## Arabidopsis thaliana AAK6, Adenylate kinase isoenzyme 6 homolog

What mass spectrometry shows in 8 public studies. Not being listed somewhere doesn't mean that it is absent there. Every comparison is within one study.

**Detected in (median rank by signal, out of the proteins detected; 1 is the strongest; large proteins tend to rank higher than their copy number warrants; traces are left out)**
* root	#2600 of 7600 (3 studies, 2400 to 4300)
* seedling	#2700 of 6000 (2 studies, 2500 to 3000)
* whole plant	#4700 of 8500 (2 studies, 4200 to 5100)
* seed	#4700 of 7800 (1 study)

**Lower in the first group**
* Arabidopsis thaliana plants | carbon starvation vs control with carbon, in atg7 knockout | 6.3x (n=4)
* Arabidopsis thaliana plants | carbon starvation vs control with carbon, in atg8 nine-gene mutant | 3.4x (n=4)